**ggps1, Geranylgeranyl diphosphate synthase 1 in Danio rerio**

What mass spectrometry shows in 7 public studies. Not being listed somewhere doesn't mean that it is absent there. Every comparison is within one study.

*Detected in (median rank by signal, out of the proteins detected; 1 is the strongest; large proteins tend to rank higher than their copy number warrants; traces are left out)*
  larval trunk	#980 of 5700 (1 study)
  embryo	#1100 of 3800 (1 study)
  PAC2 cells	#1600 of 6400 (1 study)
  eye	#1400 of 2700 (1 study)
  ventricle	#2300 of 5000 (1 study)
  atrium	#2500 of 5300 (1 study)
  sperm	#2600 of 4700 (1 study)
  liver	#3500 of 5200 (1 study)